**Protein YOP1 (CTHT_0028320), Chaetomium thermophilum [G0S7J1]**

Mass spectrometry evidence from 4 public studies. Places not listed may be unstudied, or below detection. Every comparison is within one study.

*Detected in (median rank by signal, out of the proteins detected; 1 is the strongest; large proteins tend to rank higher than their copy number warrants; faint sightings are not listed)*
cultured cells  no. 1200 of 5000 (1 study)
mycelium  no. 1600 of 3700 (1 study)

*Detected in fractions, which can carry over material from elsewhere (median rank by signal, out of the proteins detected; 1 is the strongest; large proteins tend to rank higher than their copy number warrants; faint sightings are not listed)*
cultured cells, high-molecular-weight SEC fractions  no. 450 of 3000 (1 study)

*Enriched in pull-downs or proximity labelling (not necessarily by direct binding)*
SND3-TwinStrep/CCDC47-FLAG pull-down vs wild-type control pull-down, both in the ribosome-pellet fraction, in ribosome-pellet fraction of anti-FLAG pull-downs from Chaetomium thermophilum membranes: quantified only in SND3/CCDC47 pellet (n=4)